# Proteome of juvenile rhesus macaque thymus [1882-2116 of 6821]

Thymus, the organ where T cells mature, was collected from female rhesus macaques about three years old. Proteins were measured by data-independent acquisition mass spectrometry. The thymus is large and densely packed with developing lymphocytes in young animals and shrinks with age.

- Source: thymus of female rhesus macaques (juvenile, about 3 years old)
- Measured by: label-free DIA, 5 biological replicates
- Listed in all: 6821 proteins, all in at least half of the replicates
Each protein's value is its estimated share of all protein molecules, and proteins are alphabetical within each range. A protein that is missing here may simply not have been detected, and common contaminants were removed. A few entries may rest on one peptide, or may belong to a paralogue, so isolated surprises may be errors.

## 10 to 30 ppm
gene or accession,description
A0A0H4LFN4,Immunglobulin light chain variable region
A0A0H4LJN0,Immunglobulin light chain variable region
A0A1D5Q150,
A0A1D5Q3A7,
A0A1D5Q3W5,
A0A1D5Q6J4,Endoplasmin
A0A1D5Q7F7,
A0A1D5Q938,
A0A1D5QB71,
A0A1D5QB83,
A0A1D5QBT1,Farnesyl pyrophosphate synthase
A0A1D5QBY4,
A0A1D5QDB6,
A0A1D5QDZ5,
A0A1D5QGY9,
A0A1D5QJB5,
A0A1D5QMK7,
A0A1D5QQ74,
A0A1D5QQ90,
A0A1D5QR02,
A0A1D5QRK1,
A0A1D5QSP7,
A0A1D5QTB6,
A0A1D5QTZ3,
A0A1D5R216,
A0A1D5R483,
A0A1D5R901,
A0A1D5RAS0,
A0A1D5REH6,
A0A1D5RG16,
A0A1D5RL09,
ACTN2,F-actin cross-linking protein
AES,Amino-terminal enhancer of split isoform b
AGO1,Protein argonaute-1
AKAP12,A-kinase anchor protein 12 isoform 1
ALOX5AP,Arachidonate 5-lipoxygenase-activating protein
ANXA3,Annexin
APIP,Methylthioribulose-1-phosphate dehydratase
ARF5,ADP-ribosylation factor
ATP6V1E1,ATPase H+ transporting V1 subunit E1
ATP8B3,Phospholipid-transporting ATPase
BAZ1B,Tyrosine-protein kinase BAZ1B
BCL7C,BAF chromatin remodeling complex subunit BCL7C
BOLA1,BolA-like protein 1
BUD13,BUD13 homolog
C10orf116,Adipose specific 2
C4BPA,C4b-binding protein alpha chain
CCDC124,Coiled-coil domain containing 124
CD3G,T-cell surface glycoprotein CD3 gamma chain
CDK9,Cyclin-dependent kinase 9
CDKN2AIP,CDKN2A interacting protein
CDKN2C,Cyclin-dependent kinase 4 inhibitor C
CHD5,Chromodomain helicase DNA binding protein 5
CHMP4A,Transmembrane 9 superfamily member 1
COA6,Cytochrome c oxidase assembly factor 6 homolog
COASY,Bifunctional coenzyme A synthase
COQ3,"Ubiquinone biosynthesis O-methyltransferase, mitochondrial"
COQ6,"Ubiquinone biosynthesis monooxygenase COQ6, mitochondrial"
COX8A,Cytochrome c oxidase subunit 8
CPNE4,Copine-4
CPSF1,Cleavage and polyadenylation specificity factor subunit 1
CPT1A,"Carnitine O-palmitoyltransferase 1, liver isoform"
CRYL1,L-gulonate 3-dehydrogenase
CSTF2,Cleavage stimulation factor subunit 2
CTNNB1,Catenin beta-1
CTSH,Pro-cathepsin H
CTSS,Cathepsin K
CTSZ,Cathepsin Z
CWF19L1,CWF19-like protein 1
DCTN1,Dynactin subunit 1
DERA,Deoxyribose-phosphate aldolase
DHDH,"Trans-1,2-dihydrobenzene-1,2-diol dehydrogenase"
DNM3,Dynamin-3
DNMT1,DNA (cytosine-5)-methyltransferase
DOCK8,Dedicator of cytokinesis 8
DPP4,Dipeptidyl peptidase 4
EFHD2,EF-hand domain family member D2
EFL1,Elongation factor like GTPase 1
EGK_00637,Phosphopantothenate--cysteine ligase
EGK_01080,UDENN domain-containing protein
EGK_01210,Core Histone H2A/H2B/H3 domain-containing protein
EGK_02132,Translin-associated protein X
EGK_02919,NIPSNAP domain-containing protein
EGK_04467,CD302 antigen
EGK_04526,PDZ GRASP-type domain-containing protein
EGK_06824,Baculoviral IAP repeat-containing protein 3
EGK_07119,"Isobutyryl-CoA dehydrogenase, mitochondrial"
EGK_07909,"FYVE, RhoGEF and PH domain-containing protein 3"
EGK_08151,Uncharacterized protein
EGK_08372,Cytokine receptor-like factor 3
EGK_08523,"Medium-chain acyl-CoA ligase ACSF2, mitochondrial"
EGK_09984,ATP-dependent Clp protease proteolytic subunit
EGK_10043,small monomeric GTPase
EGK_10515,Tubulin-folding cofactor B
EGK_12517,Serine/threonine-protein phosphatase CPPED1
EGK_14422,Tubulin beta chain
EGK_14786,Kinesin-like protein
EGK_15403,Golgi-associated PDZ and coiled-coil motif-containing protein
EGK_17680,Secretory carrier-associated membrane protein
EGK_18525,polynucleotide adenylyltransferase
EGK_19726,"SEC24 homolog C, COPII coat complex component"
EGK_20580,Protein LAS1-like protein
EGK_21273,Ig-like domain-containing protein
EHD4,EH domain containing 4
EIF3M,Eukaryotic translation initiation factor 3 subunit M
ELMO1,Engulfment and cell motility 1
ENOPH1,Enolase-phosphatase E1
EXOSC2,Exosome complex component RRP4
EXOSC4,Exosome complex component RRP41
F6SHW5,
F6T360,
F6T9P0,
F6V6S9,
F6WCP0,
F6XPG7,
F6YSK1,Ig-like domain-containing protein
F6ZLW0,
F7CDQ0,
F7F0H8,
F7GJL7,
FBXO2,F-box protein 2
FKBP4,peptidylprolyl isomerase
G7MVH1,
GBE1,"1,4-alpha-glucan-branching enzyme"
GBP1,Interferon-induced guanylate-binding protein 1
GFM1,"Elongation factor G, mitochondrial"
GIMAP8,GTPase IMAP family member 8
GLS,glutaminase
GMDS,"GDP-mannose 4,6 dehydratase"
GNPDA1,Glucosamine-6-phosphate isomerase
GSS,Glutathione synthetase
HACD3,Very-long-chain (3R)-3-hydroxyacyl-CoA dehydratase
I2CY78,
IAH1,Isoamyl acetate-hydrolyzing esterase 1 homolog
IGF2R,Cation-independent mannose-6-phosphate receptor
IK,IK cytokine
IQUB,IQ motif and ubiquitin domain containing
ITPA,Inosine triphosphate pyrophosphatase
KNG1,Kininogen 1
LAMTOR1,Ragulator complex protein LAMTOR1
LOC694628,Annexin
LOC714001,Histone H2B
LOC719262,DNA polymerase
LOC722929,Tubulin beta chain
LSM14A,LSM14A mRNA processing body assembly factor
LSR,Lipolysis stimulated lipoprotein receptor
LZIC,Protein LZIC
MAN2B1,Alpha-mannosidase
MAP2K6,mitogen-activated protein kinase kinase
ME1,Malic enzyme
MECR,"Enoyl-[acyl-carrier-protein] reductase, mitochondrial"
MGST3,"Glutathione S-transferase 3, mitochondrial"
MRPS24,Upregulator of cell proliferation
MX1,Interferon-induced GTP-binding protein Mx1
MYO18A,Unconventional myosin-XVIIIa
NAAA,N-acylethanolamine-hydrolyzing acid amidase
NAGA,Alpha-galactosidase
NCSTN,Nicastrin
NDUFA12,NADH dehydrogenase [ubiquinone] 1 alpha subcomplex subunit 12
NDUFB5,"NADH dehydrogenase [ubiquinone] 1 beta subcomplex subunit 5, mitochondrial"
NIT1,Deaminated glutathione amidase
NME3,Nucleoside diphosphate kinase
NMRAL1,NmrA-like family domain-containing protein 1
NRAS,small monomeric GTPase
NSDHL,"Sterol-4-alpha-carboxylate 3-dehydrogenase, decarboxylating"
NTPCR,Cancer-related nucleoside-triphosphatase
NUP160,Nucleoporin 160
NUP43,Nucleoporin 43
OARD1,ADP-ribose glycohydrolase OARD1
PCYT2,ethanolamine-phosphate cytidylyltransferase
PDE6D,"Retinal rod rhodopsin-sensitive cGMP 3',5'-cyclic phosphodiesterase subunit delta"
PDHX,Dihydrolipoamide acetyltransferase component of pyruvate dehydrogenase complex
PFDN5,Prefoldin subunit 5
PGM5,Phosphoglucomutase 5
PITPNB,Phosphatidylinositol transfer protein beta isoform
PLAA,Phospholipase A-2-activating protein
PLCG1,"1-phosphatidylinositol 4,5-bisphosphate phosphodiesterase gamma"
POLR2C,DNA-directed RNA polymerase II subunit RPB3
POLR3C,DNA-directed RNA polymerase III subunit RPC3
PPM1A,Protein phosphatase 1A
PRG3,"Proteoglycan 3, pro eosinophil major basic protein 2"
PRMT5,Protein arginine N-methyltransferase 5
PRPF31,U4/U6 small nuclear ribonucleoprotein Prp31
PRPSAP2,Phosphoribosyl pyrophosphate synthase-associated protein 2
PSD4,PH and SEC7 domain-containing protein 4
PSMD3,26S proteasome non-ATPase regulatory subunit 3
PSMF1,Proteasome inhibitor PI31 subunit
PTBP3,Polypyrimidine tract-binding protein 3
RAB8A,small monomeric GTPase
RAB9A,small monomeric GTPase
RANBP3,Ran-binding protein 3
RARS2,"Probable arginine--tRNA ligase, mitochondrial"
RCSD1,RCSD domain containing 1
RER1,Protein RER1
RRS1,Ribosome biogenesis regulatory protein
SAE1,SUMO-activating enzyme subunit 1
SAP30BP,SAP30 binding protein
SCAMP3,Secretory carrier-associated membrane protein
SKAP1,Src kinase-associated phosphoprotein 1
SLC25A20,Mitochondrial carnitine/acylcarnitine carrier protein
SLTM,SAFB-like transcription modulator
SMNDC1,Survival of motor neuron-related-splicing factor 30
SNRNP48,Small nuclear ribonucleoprotein U11/U12 subunit 48
SOD3,Superoxide dismutase [Cu-Zn]
SRP68,Signal recognition particle subunit SRP68
SRP72,Signal recognition particle 72
STAG1,Cohesin subunit SA
STK10,non-specific serine/threonine protein kinase
TAF1C,"TATA-box binding protein associated factor, RNA polymerase I subunit C"
TAPBP,Tapasin
TBC1D10C,Carabin
TBCC,Tubulin-specific chaperone C
TBL1X,Transducin beta like 1 X-linked
TES,Testin
TFG,Protein TFG isoform 1
TIA1,TIA1 cytotoxic granule associated RNA binding protein
TINAGL1,Tubulointerstitial nephritis antigen-like isoform 1
TMCO1,Calcium load-activated calcium channel
TMX3,Protein disulfide-isomerase TMX3
TOP2A,DNA topoisomerase 2
TP53I3,Quinone oxidoreductase PIG3 isoform 1
TRAPPC3,Trafficking protein particle complex subunit
UBA3,NEDD8-activating enzyme E1 catalytic subunit
UBA6,Ubiquitin-like modifier-activating enzyme 6
UBE2G1,Ubiquitin-conjugating enzyme E2 G1
UBE2Z,Ubiquitin-conjugating enzyme E2 Z
UBXN4,UBX domain-containing protein 4
UCHL5,ubiquitinyl hydrolase 1
UGGT1,UDP-glucose ceramide glucosyltransferase-like 1
VAMP5,Vesicle-associated membrane protein 5
WAS,Actin nucleation-promoting factor WAS
XPC,p125
YY1,YY1 transcription factor
ZC3HAV1,Zinc finger CCCH-type antiviral protein 1 isoform 1
ZCCHC8,Zinc finger CCHC domain-containing protein 8